## G3PCE2 (Annexin) in Gasterosteus aculeatus

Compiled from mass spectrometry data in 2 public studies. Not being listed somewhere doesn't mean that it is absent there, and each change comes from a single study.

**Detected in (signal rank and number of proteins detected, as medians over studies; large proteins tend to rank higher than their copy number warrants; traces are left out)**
  gill	rank 57 of 1200 (1 study)
  body cavity fluid (Gasterosteus aculeatus with Schistocephalus solidus)	rank 60 of 180 (1 study)
  body cavity fluid	rank 91 of 150 (1 study)